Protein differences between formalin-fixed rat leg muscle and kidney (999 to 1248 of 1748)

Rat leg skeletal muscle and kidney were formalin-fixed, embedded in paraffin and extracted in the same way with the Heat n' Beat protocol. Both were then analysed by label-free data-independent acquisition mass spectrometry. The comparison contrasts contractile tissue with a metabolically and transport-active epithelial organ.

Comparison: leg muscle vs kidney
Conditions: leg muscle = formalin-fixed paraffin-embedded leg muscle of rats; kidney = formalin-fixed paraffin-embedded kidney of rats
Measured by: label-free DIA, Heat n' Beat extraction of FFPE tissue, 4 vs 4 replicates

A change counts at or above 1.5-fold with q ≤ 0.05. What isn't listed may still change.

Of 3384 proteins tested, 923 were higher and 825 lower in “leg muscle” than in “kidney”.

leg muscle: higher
Gene name,Protein,Fold,Replicates agreeing,q
ENSRNOG00000064086,,2.5-fold,4/4,5e-06
Q6AY72,UPF0449 protein C19orf25 homolog,2.5-fold,2/2,0.0009
Kif13b,Kinesin family member 13B,2.5-fold,3/3,0.002
Rabggta,Geranylgeranyl transferase type-2 subunit alpha,2.4-fold,4/4,2e-06
Mypn,Myopalladin,2.4-fold,4/4,4e-05
Pds5a,Sister chromatid cohesion protein PDS5 homolog A,2.4-fold,3/3,0.0001
Ybx2,Y box binding protein 2,2.4-fold,4/4,4e-05
Dusp23,Dual specificity protein phosphatase 23,2.4-fold,4/4,0.02
Ptprc,Receptor-type tyrosine-protein phosphatase C,2.4-fold,3/3,0.009
Vps39,VPS39 subunit of HOPS complex,2.4-fold,3/3,9e-05
Limd2,LIM domain-containing protein 2,2.4-fold,3/3,0.01
Hectd1,E3 ubiquitin-protein ligase,2.4-fold,4/4,0.003
Lxn,Latexin,2.4-fold,4/4,2e-05
Cdk1,Cyclin-dependent kinase 1,2.4-fold,4/4,0.003
Pank4,4'-phosphopantetheine phosphatase,2.4-fold,4/4,3e-05
Ctps1,CTP synthase,2.4-fold,4/4,1e-05
Psap,Prosaposin,2.4-fold,4/4,0.0008
Itgb2,Integrin beta,2.4-fold,4/4,0.01
Naa30,N-alpha-acetyltransferase 30,2.4-fold,2/2,0.04
Gpx7,Glutathione peroxidase,2.4-fold,4/4,7e-06
Nup50,Nuclear pore complex protein Nup50,2.4-fold,2/2,0.001
Igg-2a,Ig gamma-2A chain C region,2.4-fold,4/4,5e-06
Ank1,Ankyrin 1,2.4-fold,4/4,3e-05
Nup107,Nuclear pore complex protein Nup107,2.3-fold,2/2,0.02
Hcls1,Hematopoietic cell specific Lyn substrate 1,2.3-fold,3/3,0.02
Tpm2,,2.3-fold,4/4,0.0005
Inppl1,"Phosphatidylinositol 3,4,5-trisphosphate 5-phosphatase 2",2.3-fold,4/4,0.001
Pgrmc2,Membrane-associated progesterone receptor component 2,2.3-fold,4/4,2e-05
Sun2,Sad1 and UNC84 domain containing 2,2.3-fold,4/4,1e-05
Serpinh1,,2.3-fold,4/4,2e-07
Sparc,SPARC,2.3-fold,4/4,3e-05
Akt1,non-specific serine/threonine protein kinase,2.3-fold,3/3,0.001
Smap2,,2.3-fold,2/2,0.01
Ubac1,Ubiquitin-associated domain-containing protein 1,2.3-fold,4/4,0.0004
Nck2,Cytoplasmic protein,2.3-fold,4/4,8e-05
Nap1l4,Nucleosome assembly protein 1-like 4,2.3-fold,4/4,2e-06
Brd8,Bromodomain-containing protein 8,2.3-fold,2/2,0.02
Ppp2r5a,Serine/threonine-protein phosphatase 2A 56 kDa regulatory subunit,2.3-fold,4/4,1e-05
Ipo13,Importin-13,2.3-fold,2/2,0.003
Nup153,Nuclear pore complex protein Nup153,2.3-fold,3/3,3e-05
Reep5,Receptor expression-enhancing protein 5,2.3-fold,4/4,8e-06
Hectd4,HECT domain E3 ubiquitin protein ligase 4,2.3-fold,4/4,0.001
Strn3,Striatin-3,2.3-fold,4/4,5e-05
Lrp1,Prolow-density lipoprotein receptor-related protein 1,2.3-fold,4/4,6e-07
Ate1,Arginyl-tRNA--protein transferase 1,2.3-fold,4/4,0.0002
Dpm3,Dolichol-phosphate mannosyltransferase subunit 3,2.3-fold,4/4,0.04
RT1-Bb,,2.3-fold,3/3,0.001
Mcam,Cell surface glycoprotein MUC18,2.3-fold,4/4,7e-06
Gimap1,,2.3-fold,3/3,0.001
Cutc,Copper homeostasis protein cutC homolog,2.3-fold,4/4,6e-05
Eef1g,Elongation factor 1-gamma,2.2-fold,4/4,6e-07
Nmi,N-myc (and STAT) interactor,2.2-fold,2/2,0.0004
Smtn,Smoothelin,2.2-fold,4/4,0.0006
Rcn1,Reticulocalbin-1,2.2-fold,4/4,1e-05
Trim5,Tripartite motif-containing 5,2.2-fold,3/3,0.0003
Pin1,,2.2-fold,4/4,1e-05
Zfp706,Zinc finger protein 706,2.2-fold,2/2,0.0004
Arsl,,2.2-fold,4/4,0.003
Fbxw5,F-box/WD repeat-containing protein 5,2.2-fold,2/2,0.02
Calm1,Calmodulin 1,2.2-fold,4/4,0.0003
Rad23a,UV excision repair protein RAD23,2.2-fold,4/4,0.0002
Golga2,Golgin subfamily A member 2,2.2-fold,2/2,0.0002
Pecam1,Platelet endothelial cell adhesion molecule,2.2-fold,2/2,0.0002
Cd1d,Antigen-presenting glycoprotein CD1d,2.2-fold,4/4,2e-05
Denr,Density-regulated protein,2.2-fold,4/4,4e-05
Sp100,SP100 nuclear antigen,2.2-fold,3/3,5e-05
RT1-Da,,2.2-fold,3/3,0.0003
Hint1l2,Histidine triad nucleotide binding protein 1 like 2,2.2-fold,4/4,6e-06
P20759,Ig gamma-1 chain C region,2.2-fold,4/4,5e-05
Vars1,Valine--tRNA ligase,2.2-fold,4/4,4e-05
Txndc5,protein disulfide-isomerase,2.2-fold,4/4,2e-05
Scrn3,Secernin 3,2.2-fold,4/4,0.0001
Lnpep,Leucyl-cystinyl aminopeptidase,2.2-fold,4/4,0.0002
Serpina6,Corticosteroid-binding globulin,2.2-fold,4/4,0.05
Hrg,Histidine-rich glycoprotein,2.2-fold,4/4,5e-06
Prkar2b,cAMP-dependent protein kinase type II-beta regulatory subunit,2.2-fold,4/4,0.0003
Supt5h,Transcription elongation factor SPT5,2.2-fold,4/4,0.0002
Ndufb7,NADH dehydrogenase [ubiquinone] 1 beta subcomplex subunit 7,2.2-fold,4/4,0.0002
Samhd1,Deoxynucleoside triphosphate triphosphohydrolase SAMHD1,2.2-fold,3/3,0.0009
Atm,Serine-protein kinase ATM,2.2-fold,2/2,0.007
Eif3j,Eukaryotic translation initiation factor 3 subunit J,2.2-fold,4/4,4e-06
Lrch3,Leucine rich repeats and calponin homology domain containing 3,2.2-fold,2/2,0.0008
Fbln5,Fibulin-5,2.2-fold,4/4,1e-05
Pdcd5,Programmed cell death protein 5,2.2-fold,4/4,3e-06
Nif3l1,NIF3-like protein 1,2.2-fold,3/3,0.0007
AABR07061001.1,Ig-like domain-containing protein,2.2-fold,3/3,0.002
Acot13,Acyl-CoA thioesterase 13,2.1-fold,4/4,0.0008
Capg,Macrophage-capping protein,2.1-fold,4/4,8e-05
ProCal,peptides RT cal,2.1-fold,4/4,0.0007
Clasp2,Cytoplasmic linker associated protein 2,2.1-fold,4/4,0.0002
Ppp2r2a,Serine/threonine-protein phosphatase 2A 55 kDa regulatory subunit B alpha isoform,2.1-fold,4/4,5e-05
Slc25a4,ADP/ATP translocase 1,2.1-fold,4/4,0.0005
Nutf2,Nuclear transport factor 2,2.1-fold,4/4,8e-05
Rab3a,Ras-related protein Rab-3A,2.1-fold,2/2,0.009
RGD1309362,Similar to interferon-inducible GTPase,2.1-fold,3/3,0.0007
Hook3,Protein Hook homolog 3,2.1-fold,4/4,0.01
Nxf1,Nuclear RNA export factor 1,2.1-fold,2/2,0.008
Apip,Methylthioribulose-1-phosphate dehydratase,2.1-fold,4/4,4e-05
Ranbp9,RAN binding protein 9,2.1-fold,2/2,0.0009
Map2k1,Dual specificity mitogen-activated protein kinase kinase 1,2.1-fold,4/4,4e-06
Cul4a,,2.1-fold,4/4,2e-05
Cars1,"Cysteine--tRNA ligase, cytoplasmic",2.1-fold,4/4,7e-05
Naa35,"N-alpha-acetyltransferase 35, NatC auxiliary subunit",2.1-fold,3/3,0.0008
Pycard,PYD and CARD domain containing,2.1-fold,2/2,0.001
Rab3gap1,Rab3 GTPase-activating protein catalytic subunit,2.1-fold,2/2,0.0006
Hmgcs1,"Hydroxymethylglutaryl-CoA synthase, cytoplasmic",2.1-fold,2/2,0.002
Rpa1,Replication protein A subunit,2.1-fold,4/4,0.0009
Cops7a,COP9 signalosome subunit 7A,2.1-fold,4/4,0.0002
Cggbp1,CGG triplet repeat binding protein 1,2.1-fold,2/2,0.005
Fkbp5,,2.1-fold,4/4,3e-05
Ago2,Protein argonaute-2,2.1-fold,4/4,3e-05
Eloc,Elongin-C,2.1-fold,4/4,8e-05
RMISv2,Sequence of non-human internal spike peptides version 2,2.1-fold,4/4,0.001
Ppa1,,2.1-fold,4/4,3e-05
Prrc2c,Proline-rich coiled-coil 2C,2.1-fold,4/4,0.0009
Adprh,ADP-ribosylhydrolase ARH1,2.1-fold,2/2,0.01
Ufd1,Ubiquitin recognition factor in ER-associated degradation protein 1,2.1-fold,4/4,0.0001
Serpina3k,Serine protease inhibitor A3K,2.1-fold,4/4,0.0003
Wnk1,Serine/threonine-protein kinase WNK1,2.1-fold,4/4,0.0004
Sts,Steryl-sulfatase,2-fold,4/4,0.0008
Praf2,PRA1 family protein,2-fold,4/4,8e-05
Tiprl,TIP41-like protein,2-fold,4/4,0.002
Sirt5,"NAD-dependent protein deacylase sirtuin-5, mitochondrial",2-fold,3/3,0.0003
AC139642.2,Uncharacterized protein,2-fold,2/2,0.0005
Arhgef6,Rho guanine nucleotide exchange factor 6,2-fold,2/2,0.005

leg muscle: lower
Gene,Protein name,Fold,Replicates agreeing,q
Slc4a1,Band 3 anion transport protein,2.3-fold,4/4,8e-05
Iba57,"Iron-sulfur cluster assembly factor IBA57, mitochondrial",2.3-fold,4/4,1e-06
Abcb7,"Iron-sulfur clusters transporter ABCB7, mitochondrial",2.3-fold,4/4,4e-05
Lhpp,Phospholysine phosphohistidine inorganic pyrophosphate phosphatase,2.3-fold,2/2,0.0002
Rpl22l1,,2.2-fold,3/3,0.0002
Stn1,CST complex subunit STN1,2.2-fold,2/2,0.02
Snx3,Sorting nexin-3,2.2-fold,4/4,0.0002
Arf1,ADP-ribosylation factor 1,2.2-fold,4/4,0.002
Mpc2,Mitochondrial pyruvate carrier 2,2.2-fold,3/3,5e-05
Stoml2,"Stomatin-like protein 2, mitochondrial",2.2-fold,4/4,2e-06
Mrps27,,2.2-fold,4/4,0.0004
Acadm,"Medium-chain specific acyl-CoA dehydrogenase, mitochondrial",2.2-fold,4/4,3e-05
Mrps11,,2.2-fold,4/4,0.005
Rpl3,Large ribosomal subunit protein uL3,2.2-fold,4/4,0.0001
Renbp,N-acylglucosamine 2-epimerase,2.2-fold,2/2,0.0008
Mycbp,Myc binding protein,2.2-fold,4/4,3e-05
Vps35,Vacuolar protein sorting-associated protein 35,2.2-fold,4/4,3e-06
L2hgdh,,2.2-fold,4/4,6e-06
Copz1,Coatomer subunit zeta,2.2-fold,4/4,0.0005
Dazap1,DAZ-associated protein 1,2.2-fold,4/4,0.001
Rab8a,Ras-related protein Rab-8A,2.2-fold,4/4,0.007
Cdc5l,Cell division cycle 5-like protein,2.2-fold,4/4,0.0009
Lama5,Laminin subunit alpha-5,2.2-fold,4/4,3e-06
Lypla1,Acyl-protein thioesterase 1,2.2-fold,4/4,2e-06
Chdh,"Choline dehydrogenase, mitochondrial",2.2-fold,3/3,0.0001
Agpat1,1-acyl-sn-glycerol-3-phosphate acyltransferase,2.2-fold,2/2,0.0003
Clpx,"ATP-dependent clpX-like chaperone, mitochondrial",2.2-fold,4/4,1e-05
Ca4,Carbonic anhydrase 4,2.2-fold,4/4,0.001
Ctsc,Dipeptidyl peptidase 1,2.2-fold,4/4,5e-05
Pitpnb,Phosphatidylinositol transfer protein beta isoform,2.2-fold,4/4,6e-05
Sptbn4,"Spectrin, beta, non-erythrocytic 4",2.2-fold,4/4,8e-05
Bloc1s3,Biogenesis of lysosome-related organelles complex 1 subunit 3,2.2-fold,2/2,0.04
Kdm1a,,2.2-fold,2/2,0.008
Scrn2,Secernin-2,2.2-fold,4/4,9e-05
Naga,Alpha-N-acetylgalactosaminidase,2.1-fold,4/4,0.0003
Trappc6b,Trafficking protein particle complex subunit 6B,2.1-fold,3/3,0.02
Hnrnpa2b1,Heterogeneous nuclear ribonucleoproteins A2/B1,2.1-fold,4/4,3e-05
Rras2,RAS related 2,2.1-fold,4/4,0.0009
Stmn1,Stathmin,2.1-fold,4/4,3e-05
Tm9sf4,Transmembrane 9 superfamily member 4,2.1-fold,2/2,0.0008
Vps26b,VPS26 retromer complex component B,2.1-fold,4/4,0.0006
Smad2,Mothers against decapentaplegic homolog 2,2.1-fold,3/3,0.0003
Tgm2,Protein-glutamine gamma-glutamyltransferase 2,2.1-fold,4/4,3e-06
Commd3,COMM domain-containing protein 3,2.1-fold,4/4,0.009
Canx,Calnexin,2.1-fold,4/4,1e-05
Stxbp2,Syntaxin binding protein 2,2.1-fold,2/2,0.0001
Ivd,"Isovaleryl-CoA dehydrogenase, mitochondrial",2.1-fold,4/4,3e-05
Dbi,Acyl-CoA-binding protein,2.1-fold,4/4,2e-05
Pgd,"6-phosphogluconate dehydrogenase, decarboxylating",2.1-fold,4/4,2e-06
Clybl,"Citramalyl-CoA lyase, mitochondrial",2.1-fold,4/4,3e-05
Mtx3,,2.1-fold,4/4,0.01
Vta1,,2.1-fold,4/4,2e-05
Commd2,COMM domain containing 2,2.1-fold,2/2,0.0004
Aldh16a1,Aldehyde dehydrogenase family 16 member A1,2.1-fold,4/4,5e-06
Dlg1,Disks large homolog 1,2.1-fold,4/4,4e-05
Timm44,Mitochondrial import inner membrane translocase subunit TIM44,2.1-fold,4/4,0.01
Pdia3,Protein disulfide-isomerase A3,2.1-fold,4/4,4e-06
Gpx4,Phospholipid hydroperoxide glutathione peroxidase,2.1-fold,4/4,6e-06
Adi1,Acireductone dioxygenase,2.1-fold,4/4,6e-05
Sccpdh,Saccharopine dehydrogenase-like oxidoreductase,2.1-fold,4/4,1e-05
Tpp1,Tripeptidyl-peptidase 1,2.1-fold,4/4,0.0001
Ppia-ps13,Peptidyl-prolyl cis-trans isomerase,2.1-fold,4/4,0.0004
Tufm,"Elongation factor Tu, mitochondrial",2.1-fold,4/4,5e-06
Prdx5,"Peroxiredoxin-5, mitochondrial",2.1-fold,4/4,8e-05
Agt,Angiotensinogen,2.1-fold,4/4,0.0002
Vwa8,von Willebrand factor A domain-containing protein 8,2.1-fold,4/4,9e-05
Acaa2,Acetyl-CoA acyltransferase 2,2-fold,4/4,4e-05
Arfgap3,ADP-ribosylation factor GTPase-activating protein 3,2-fold,3/3,0.01
Mat2b,Methionine adenosyltransferase 2 subunit beta,2-fold,3/3,7e-05
Dut,Deoxyuridine 5'-triphosphate nucleotidohydrolase,2-fold,3/3,0.002
Sod2,"Superoxide dismutase [Mn], mitochondrial",2-fold,4/4,5e-05
Hgs,Hepatocyte growth factor-regulated tyrosine kinase substrate,2-fold,2/2,0.0002
Synj2bp,Synaptojanin-2-binding protein,2-fold,4/4,0.0001
Nudt5,ADP-sugar pyrophosphatase,2-fold,3/3,0.0004
Atg3,Ubiquitin-like-conjugating enzyme ATG3,2-fold,3/3,0.0001
Eno1,Alpha-enolase,2-fold,4/4,5e-06
Mfap1al1,Microfibrillar-associated protein 1A like 1,2-fold,2/2,0.003
Itga1,Integrin alpha-1,2-fold,4/4,1e-05
Myef2,Myelin expression factor 2,2-fold,4/4,0.01
Vps45,Vacuolar protein sorting-associated protein 45,2-fold,2/2,0.003
Etfb,Electron transfer flavoprotein subunit beta,2-fold,4/4,9e-05
Nat2,arylamine N-acetyltransferase,2-fold,3/3,0.0002
Ap1m1,AP-1 complex subunit mu-1,2-fold,4/4,0.001
Apoa2,Apolipoprotein A-II,2-fold,3/3,0.0003
Syap1,Synapse-associated protein 1,2-fold,3/3,0.0005
Dpy30,Protein dpy-30 homolog,2-fold,3/3,0.04
Rbmx,"RNA-binding motif protein, X chromosome",2-fold,3/3,0.0001
Idh2,"Isocitrate dehydrogenase [NADP], mitochondrial",2-fold,4/4,0.0001
Micos13,MICOS complex subunit MIC13,2-fold,4/4,0.02
Prdx3,"Thioredoxin-dependent peroxide reductase, mitochondrial",2-fold,4/4,4e-05
Pcbd2,Thioredoxin domain containing 15,2-fold,4/4,0.0004
Guk1,,2-fold,4/4,0.0002
Rab1A,Ras-related protein Rab-1A,2-fold,4/4,3e-05
Tmx2,Thioredoxin-related transmembrane protein 2,2-fold,4/4,0.004
Bpnt1,"3'(2'),5'-bisphosphate nucleotidase 1",2-fold,4/4,0.0003
Sec61b,,2-fold,3/3,0.0005
Rab7a,Ras-related protein Rab-7a,2-fold,4/4,4e-06
Erp44,,2-fold,4/4,9e-06
Sntb2,Beta-2-syntrophin,2-fold,4/4,1e-05
Mydgf,Myeloid-derived growth factor,2-fold,4/4,0.001
Ablim1,Actin-binding LIM protein 1,2-fold,4/4,0.0002
Gnb2,Guanine nucleotide-binding protein G(I)/G(S)/G(T) subunit beta-2,2-fold,4/4,3e-05
Copg2,Coatomer subunit gamma,2-fold,4/4,0.0001
Dpp3,Dipeptidyl peptidase 3,2-fold,4/4,2e-06
St13,Hsc70-interacting protein,2-fold,4/4,3e-06
Eefsec,Selenocysteine-specific elongation factor,1.9-fold,2/2,0.0002
Dhcr7,7-dehydrocholesterol reductase,1.9-fold,2/2,0.002
Mrpl43,Large ribosomal subunit protein mL43,1.9-fold,4/4,0.002
Rab5c,small monomeric GTPase,1.9-fold,4/4,3e-06
Arpc2,Actin-related protein 2/3 complex subunit 2,1.9-fold,4/4,0.002
Gcn1,Stalled ribosome sensor GCN1,1.9-fold,4/4,0.0001
Wdfy1,WD repeat and FYVE domain-containing protein 1,1.9-fold,2/2,0.01
Ndufv3,NADH:ubiquinone oxidoreductase subunit V3,1.9-fold,4/4,2e-05
Fdx2,"Ferredoxin-2, mitochondrial",1.9-fold,2/2,0.02
Hibch,"3-hydroxyisobutyryl-CoA hydrolase, mitochondrial",1.9-fold,4/4,0.0003
Nnt,,1.9-fold,4/4,9e-05
Gdi1,Rab GDP dissociation inhibitor alpha,1.9-fold,4/4,9e-06
Macf1,Microtubule-actin cross-linking factor 1,1.9-fold,4/4,1e-05
G6pdx,Glucose-6-phosphate 1-dehydrogenase,1.9-fold,4/4,0.0008
Erp29,Endoplasmic reticulum resident protein 29,1.9-fold,4/4,0.0002
Fkbp8,Peptidyl-prolyl cis-trans isomerase FKBP8,1.9-fold,3/3,0.006
Pnp,Purine nucleoside phosphorylase,1.9-fold,4/4,0.004
Vat1,Synaptic vesicle membrane protein VAT-1 homolog,1.9-fold,4/4,1e-05
Dhx9,ATP-dependent RNA helicase A,1.9-fold,4/4,0.0004
Snx1,Sorting nexin-1,1.9-fold,4/4,3e-05